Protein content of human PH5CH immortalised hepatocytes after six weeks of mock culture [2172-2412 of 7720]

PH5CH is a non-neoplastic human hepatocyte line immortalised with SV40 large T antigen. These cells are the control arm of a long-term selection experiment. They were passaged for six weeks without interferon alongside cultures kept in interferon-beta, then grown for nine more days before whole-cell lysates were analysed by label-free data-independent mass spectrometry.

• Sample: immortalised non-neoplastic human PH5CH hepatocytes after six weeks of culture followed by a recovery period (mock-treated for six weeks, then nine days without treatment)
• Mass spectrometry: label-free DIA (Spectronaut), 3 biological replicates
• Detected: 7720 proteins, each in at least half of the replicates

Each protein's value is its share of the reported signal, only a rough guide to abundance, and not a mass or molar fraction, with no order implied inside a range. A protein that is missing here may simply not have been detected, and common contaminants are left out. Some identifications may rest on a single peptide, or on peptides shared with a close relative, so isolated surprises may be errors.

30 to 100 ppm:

| gene | protein id | description |
| --- | --- | --- |
| ABR | Q12979 | Active breakpoint cluster region-related protein |
| ACADSB | P45954 | Short/branched chain specific acyl-CoA dehydrogenase, mitochondrial |
| ACBD6 | Q9BR61 | Acyl-CoA-binding domain-containing protein 6 |
| ACOT1 | Q86TX2 | Acyl-coenzyme A thioesterase 1 |
| ADH6 | P28332 | Alcohol dehydrogenase 6 |
| AHCTF1 | Q8WYP5 | Protein ELYS |
| AK4 | P27144 | Adenylate kinase 4, mitochondrial |
| ALDH2 | P05091 | Aldehyde dehydrogenase, mitochondrial |
| AP1S1 | P61966 | AP-1 complex subunit sigma-1A |
| AP3M1 | Q9Y2T2 | AP-3 complex subunit mu-1 |
| APOL2 | Q9BQE5 | Apolipoprotein L2 |
| ARF6 | P62330 | ADP-ribosylation factor 6 |
| ARFGAP1 | Q8N6T3 | ADP-ribosylation factor GTPase-activating protein 1 |
| ARFGEF1 | Q9Y6D6 | Brefeldin A-inhibited guanine nucleotide-exchange protein 1 |
| ARHGAP29 | Q52LW3 | Rho GTPase-activating protein 29 |
| ARHGEF7 | Q14155 | Rho guanine nucleotide exchange factor 7 |
| ATP11B | Q9Y2G3 | Phospholipid-transporting ATPase IF |
| ATP6V1D | Q9Y5K8 | V-type proton ATPase subunit D |
| BCAM | P50895 | Basal cell adhesion molecule |
| BCAR1 | P56945 | Breast cancer anti-estrogen resistance protein 1 |
| BHMT | Q93088 | Betaine--homocysteine S-methyltransferase 1 |
| BICD2 | Q8TD16 | Protein bicaudal D homolog 2 |
| BTD | P43251 | Biotinidase |
| C11orf98 | E9PRG8 | Uncharacterized protein C11orf98 |
| C1orf198 | Q9H425 | Uncharacterized protein C1orf198 |
| CAMK2D | Q13557 | Calcium/calmodulin-dependent protein kinase type II subunit delta |
| CBX1 | P83916 | Chromobox protein homolog 1 |
| CCDC93 | Q567U6 | Coiled-coil domain-containing protein 93 |
| CCNB1 | P14635 | G2/mitotic-specific cyclin-B1 |
| CDC42EP2 | O14613 | Cdc42 effector protein 2 |
| CDK5 | Q00535 | Cyclin-dependent kinase 5 |
| CDK7 | P50613 | Cyclin-dependent kinase 7 |
| CHMP1A | Q9HD42 | Charged multivesicular body protein 1a |
| CHMP2A | O43633 | Charged multivesicular body protein 2a |
| CHMP2B | Q9UQN3 | Charged multivesicular body protein 2b |
| CHMP5 | Q9NZZ3 | Charged multivesicular body protein 5 |
| CKAP2 | Q8WWK9 | Cytoskeleton-associated protein 2 |
| CLASP1 | Q7Z460 | CLIP-associating protein 1 |
| CLCC1 | Q96S66 | Chloride channel CLIC-like protein 1 |
| CLYBL | Q8N0X4 | Citramalyl-CoA lyase, mitochondrial |
| CNN1 | P51911 | Calponin-1 |
| COASY | Q13057 | Bifunctional coenzyme A synthase |
| COL12A1 | Q99715 | Collagen alpha-1(XII) chain |
| COPG2 | Q9UBF2 | Coatomer subunit gamma-2 |
| CORO7 | P57737 | Coronin-7 |
| CRAT | P43155 | Carnitine O-acetyltransferase |
| CYP2S1 | Q96SQ9 | Cytochrome P450 2S1 |
| CYRIA | Q9H0Q0 | CYFIP-related Rac1 interactor A |
| CYRIB | Q9NUQ9 | CYFIP-related Rac1 interactor B |
| DAB2 | P98082 | Disabled homolog 2 |
| DBNL | Q9UJU6 | Drebrin-like protein |
| DCUN1D5 | Q9BTE7 | DCN1-like protein 5 |
| DDX24 | Q9GZR7 | ATP-dependent RNA helicase DDX24 |
| DDX52 | Q9Y2R4 | Probable ATP-dependent RNA helicase DDX52 |
| DENND10 | Q8TCE6 | DENN domain-containing protein 10 |
| DERL2 | Q9GZP9 | Derlin-2 |
| DHODH | Q02127 | Dihydroorotate dehydrogenase (quinone), mitochondrial |
| DHX16 | O60231 | Pre-mRNA-splicing factor ATP-dependent RNA helicase DHX16 |
| DNAJC2 | Q99543 | DnaJ homolog subfamily C member 2 |
| DTD1 | Q8TEA8 | D-aminoacyl-tRNA deacylase 1 |
| DUSP12 | Q9UNI6 | Dual specificity protein phosphatase 12 |
| EIF3M | Q7L2H7 | Eukaryotic translation initiation factor 3 subunit M |
| ELP3 | Q9H9T3 | Elongator complex protein 3 |
| EPHA5 | P54756 | Ephrin type-A receptor 5 |
| EPHX1 | P07099 | Epoxide hydrolase 1 |
| EPN1 | Q9Y6I3 | Epsin-1 |
| ERBB2 | P04626 | Receptor tyrosine-protein kinase erbB-2 |
| ERO1A | Q96HE7 | ERO1-like protein alpha |
| ETHE1 | O95571 | Persulfide dioxygenase ETHE1, mitochondrial |
| EXOC3 | O60645 | Exocyst complex component 3 |
| EXOSC2 | Q13868 | Exosome complex component RRP4 |
| FADS1 | O60427 | Acyl-CoA (8-3)-desaturase |
| FADS2 | O95864 | Acyl-CoA 6-desaturase |
| FAHD2A | Q96GK7 | Oxaloacetate tautomerase FAHD2A, mitochondrial |
| FAM114A2 | Q9NRY5 | Protein FAM114A2 |
| FKBP14 | Q9NWM8 | Peptidyl-prolyl cis-trans isomerase FKBP14 |
| FKBP5 | Q13451 | Peptidyl-prolyl cis-trans isomerase FKBP5 |
| GAK | O14976 | Cyclin-G-associated kinase |
| GCSH | P23434 | Glycine cleavage system H protein, mitochondrial |
| GEMIN5 | Q8TEQ6 | Gem-associated protein 5 |
| GFPT1 | Q06210 | Glutamine--fructose-6-phosphate aminotransferase [isomerizing] 1 |
| GFPT2 | O94808 | Glutamine--fructose-6-phosphate aminotransferase [isomerizing] 2 |
| GGH | Q92820 | Gamma-glutamyl hydrolase |
| GINS1 | Q14691 | DNA replication complex GINS protein PSF1 |
| GIPC1 | O14908 | PDZ domain-containing protein GIPC1 |
| GMPPB | Q9Y5P6 | Mannose-1-phosphate guanylyltransferase catalytic subunit beta |
| GNAI2 | P04899 | Guanine nucleotide-binding protein G(i) subunit alpha-2 |
| GPHN | Q9NQX3 | Gephyrin |
| GSKIP | Q9P0R6 | GSK3B-interacting protein |
| GTF2F2 | P13984 | General transcription factor IIF subunit 2 |
| GTF3C2 | Q8WUA4 | General transcription factor 3C polypeptide 2 |
| HABP2 | Q14520 | Factor VII-activating protease |
| HACD3 | Q9P035 | Very-long-chain (3R)-3-hydroxyacyl-CoA dehydratase 3 |
| HLTF | Q14527 | Helicase-like transcription factor |
| HMGCS2 | P54868 | Hydroxymethylglutaryl-CoA synthase, mitochondrial |
| HSPA13 | P48723 | Heat shock 70 kDa protein 13 |
| IAH1 | Q2TAA2 | Isoamyl acetate-hydrolyzing esterase 1 homolog |
| IDH3B | O43837 | Isocitrate dehydrogenase [NAD] subunit beta, mitochondrial |
| KCT2 | Q8NC54 | Keratinocyte-associated transmembrane protein 2 |
| KIF22 | Q14807 | Kinesin-like protein KIF22 |
| KIFC1 | Q9BW19 | Kinesin-like protein KIFC1 |
| KNSTRN | Q9Y448 | Small kinetochore-associated protein |
| LANCL2 | Q9NS86 | LanC-like protein 2 |
| LARP4B | Q92615 | La-related protein 4B |
| LIMA1 | Q9UHB6 | LIM domain and actin-binding protein 1 |
| LMF2 | Q9BU23 | Lipase maturation factor 2 |
| LPP | Q93052 | Lipoma-preferred partner |
| LRRC20 | Q8TCA0 | Leucine-rich repeat-containing protein 20 |
| LRRC57 | Q8N9N7 | Leucine-rich repeat-containing protein 57 |
| LSM1 | O15116 | U6 snRNA-associated Sm-like protein LSm1 |
| LYPLAL1 | Q5VWZ2 | Lysophospholipase-like protein 1 |
| LZIC | Q8WZA0 | Protein LZIC |
| MAN2C1 | Q9NTJ4 | Alpha-mannosidase 2C1 |
| MAPK1 | P28482 | Mitogen-activated protein kinase 1 |
| MAPK8IP3 | Q9UPT6 | C-Jun-amino-terminal kinase-interacting protein 3 |
| MBNL2 | Q5VZF2 | Muscleblind-like protein 2 |
| MCU | Q8NE86 | Calcium uniporter protein, mitochondrial |
| MEA1 | Q16626 | Male-enhanced antigen 1 |
| MEMO1 | Q9Y316 | Protein MEMO1 |
| MFAP1 | P55081 | Microfibrillar-associated protein 1 |
| MIA3 | Q5JRA6 | Transport and Golgi organization protein 1 homolog |
| MIB2 | Q96AX9 | E3 ubiquitin-protein ligase MIB2 |
| MID1 | O15344 | E3 ubiquitin-protein ligase Midline-1 |
| MINPP1 | Q9UNW1 | Multiple inositol polyphosphate phosphatase 1 |
| MMS19 | Q96T76 | MMS19 nucleotide excision repair protein homolog |
| MOB2 | Q70IA6 | MOB kinase activator 2 |
| MRPL12 | P52815 | Large ribosomal subunit protein bL12m |
| MRPL13 | Q9BYD1 | Large ribosomal subunit protein uL13m |
| MRPL15 | Q9P015 | Large ribosomal subunit protein uL15m |
| MRPL39 | Q9NYK5 | Large ribosomal subunit protein mL39 |
| MRPL54 | Q6P161 | Large ribosomal subunit protein mL54 |
| MRPS26 | Q9BYN8 | Small ribosomal subunit protein mS26 |
| MRPS33 | Q9Y291 | Small ribosomal subunit protein mS33 |
| MTA3 | Q9BTC8 | Metastasis-associated protein MTA3 |
| MTCH1 | Q9NZJ7 | Mitochondrial carrier homolog 1 |
| MVP | Q14764 | Major vault protein |
| NCAPG | Q9BPX3 | Condensin complex subunit 3 |
| NECAP2 | Q9NVZ3 | Adaptin ear-binding coat-associated protein 2 |
| NEMP1 | O14524 | Nuclear envelope integral membrane protein 1 |
| NFKB2 | Q00653 | Nuclear factor NF-kappa-B p100 subunit |
| NFS1 | Q9Y697 | Cysteine desulfurase |
| NRF1 | Q16656 | Nuclear respiratory factor 1 |
| NSA2 | O95478 | Ribosome biogenesis protein NSA2 homolog |
| NUBP1 | P53384 | Cytosolic Fe-S cluster assembly factor NUBP1 |
| NUBP2 | Q9Y5Y2 | Cytosolic Fe-S cluster assembly factor NUBP2 |
| NUCB2 | P80303 | Nucleobindin-2 |
| NUDT1 | P36639 | Oxidized purine nucleoside triphosphate hydrolase |
| NUMB | P49757 | Protein numb homolog |
| NUP160 | Q12769 | Nuclear pore complex protein Nup160 |
| NUP54 | Q7Z3B4 | Nucleoporin p54 |
| NXN | Q6DKJ4 | Nucleoredoxin |
| PACSIN3 | Q9UKS6 | Protein kinase C and casein kinase substrate in neurons protein 3 |
| PDPR | Q8NCN5 | Pyruvate dehydrogenase phosphatase regulatory subunit, mitochondrial |
| PDS5B | Q9NTI5 | Sister chromatid cohesion protein PDS5 homolog B |
| PDXK | O00764 | Pyridoxal kinase |
| PFDN4 | Q9NQP4 | Prefoldin subunit 4 |
| PHAX | Q9H814 | Phosphorylated adapter RNA export protein |
| PI4K2A | Q9BTU6 | Phosphatidylinositol 4-kinase type 2-alpha |
| PMM1 | Q92871 | Phosphomannomutase 1 |
| PNO1 | Q9NRX1 | RNA-binding protein PNO1 |
| POLA2 | Q14181 | DNA polymerase alpha subunit B |
| POLD2 | P49005 | DNA polymerase delta subunit 2 |
| POLR2K | P53803 | DNA-directed RNA polymerases I, II, and III subunit RPABC4 |
| PPCS | Q9HAB8 | Phosphopantothenate--cysteine ligase |
| PPIE | Q9UNP9 | Peptidyl-prolyl cis-trans isomerase E |
| PPM1A | P35813 | Protein phosphatase 1A |
| PPP1R12B | O60237 | Protein phosphatase 1 regulatory subunit 12B |
| PRIM2 | P49643 | DNA primase large subunit |
| PSAP | P07602 | Prosaposin |
| PSMB10 | P40306 | Proteasome subunit beta type-10 |
| PTGES2 | Q9H7Z7 | Prostaglandin E synthase 2 |
| PWP1 | Q13610 | Periodic tryptophan protein 1 homolog |
| QTRT1 | Q9BXR0 | Queuine tRNA-ribosyltransferase catalytic subunit 1 |
| RAB1A | P62820 | Ras-related protein Rab-1A |
| RAB29 | O14966 | Ras-related protein Rab-7L1 |
| RAB35 | Q15286 | Ras-related protein Rab-35 |
| RABGGTA | Q92696 | Geranylgeranyl transferase type-2 subunit alpha |
| RABGGTB | P53611 | Geranylgeranyl transferase type-2 subunit beta |
| RAE1 | P78406 | mRNA export factor RAE1 |
| RAF1 | P04049 | RAF proto-oncogene serine/threonine-protein kinase |
| RBBP9 | O75884 | Serine hydrolase RBBP9 |
| RBM12B | Q8IXT5 | RNA-binding protein 12B |
| RBM34 | P42696 | RNA-binding protein 34 |
| RBM6 | P78332 | RNA-binding protein 6 |
| RBMS1 | P29558 | RNA-binding motif, single-stranded-interacting protein 1 |
| RNASEH2A | O75792 | Ribonuclease H2 subunit A |
| RNF181 | Q9P0P0 | E3 ubiquitin-protein ligase RNF181 |
| RPUSD3 | Q6P087 | Mitochondrial mRNA pseudouridine synthase RPUSD3 |
| RTCA | O00442 | RNA 3'-terminal phosphate cyclase |
| SCAF4 | O95104 | SR-related and CTD-associated factor 4 |
| SCO2 | O43819 | Protein SCO2 homolog, mitochondrial |
| SEC23B | Q15437 | Protein transport protein Sec23B |
| SEC61B | P60468 | Protein transport protein Sec61 subunit beta |
| SEH1L | Q96EE3 | Nucleoporin SEH1 |
| SEPTIN10 | Q9P0V9 | Septin-10 |
| SF3A2 | Q15428 | Splicing factor 3A subunit 2 |
| SFN | P31947 | 14-3-3 protein sigma |
| SFXN3 | Q9BWM7 | Sideroflexin-3 |
| SHMT1 | P34896 | Serine hydroxymethyltransferase, cytosolic |
| SKIC8 | Q9GZS3 | Superkiller complex protein 8 |
| SLC16A3 | O15427 | Monocarboxylate transporter 4 |
| SLTM | Q9NWH9 | SAFB-like transcription modulator |
| SMAD3 | P84022 | Mothers against decapentaplegic homolog 3 |
| SMARCA4 | P51532 | SWI/SNF-related matrix-associated actin-dependent regulator of chromatin subfamily A member 4 |
| SNRPF | P62306 | Small nuclear ribonucleoprotein F |
| SNX17 | Q15036 | Sorting nexin-17 |
| SNX27 | Q96L92 | Sorting nexin-27 |
| SORD | Q00796 | Sorbitol dehydrogenase |
| SPOUT1 | Q5T280 | 28S rRNA (uridine-N(3))-methyltransferase |
| SRA1 | Q9HD15 | Steroid receptor RNA activator 1 |
| STRN | O43815 | Striatin |
| STXBP3 | O00186 | Syntaxin-binding protein 3 |
| SUPT5H | O00267 | Transcription elongation factor SPT5 |
| SVBP | Q8N300 | Small vasohibin-binding protein |
| SYNGR1 | O43759 | Synaptogyrin-1 |
| TACC1 | O75410 | Transforming acidic coiled-coil-containing protein 1 |
| TARS2 | Q9BW92 | Threonine--tRNA ligase, mitochondrial |
| TBC1D15 | Q8TC07 | TBC1 domain family member 15 |
| TBCE | Q15813 | Tubulin-specific chaperone E |
| THOC6 | Q86W42 | THO complex subunit 6 |
| TMED5 | Q9Y3A6 | Transmembrane emp24 domain-containing protein 5 |
| TMEM169 | Q96HH4 | Transmembrane protein 169 |
| TRAPPC8 | Q9Y2L5 | Trafficking protein particle complex subunit 8 |
| TTC4 | O95801 | Tetratricopeptide repeat protein 4 |
| TUBB3 | Q13509 | Tubulin beta-3 chain |
| TXLNG | Q9NUQ3 | Gamma-taxilin |
| TXNDC9 | O14530 | Thioredoxin domain-containing protein 9 |
| TYK2 | P29597 | Non-receptor tyrosine-protein kinase TYK2 |
| UBE2C | O00762 | Ubiquitin-conjugating enzyme E2 C |
| UHRF1 | Q96T88 | E3 ubiquitin-protein ligase UHRF1 |
| ULK1 | O75385 | Serine/threonine-protein kinase ULK1 |
| UQCC2 | Q9BRT2 | Ubiquinol-cytochrome c reductase complex assembly factor 2 |
| UQCRH | P07919 | Cytochrome b-c1 complex subunit 6, mitochondrial |
| UTP18 | Q9Y5J1 | U3 small nucleolar RNA-associated protein 18 homolog |
| VMA21 | Q3ZAQ7 | Vacuolar ATPase assembly integral membrane protein VMA21 |
| VTI1B | Q9UEU0 | Vesicle transport through interaction with t-SNAREs homolog 1B |
| WDR12 | Q9GZL7 | Ribosome biogenesis protein WDR12 |
| WDR43 | Q15061 | WD repeat-containing protein 43 |
| YY1 | P25490 | Transcriptional repressor protein YY1 |
| ZC3H15 | Q8WU90 | Zinc finger CCCH domain-containing protein 15 |
| ZFYVE19 | Q96K21 | Abscission/NoCut checkpoint regulator |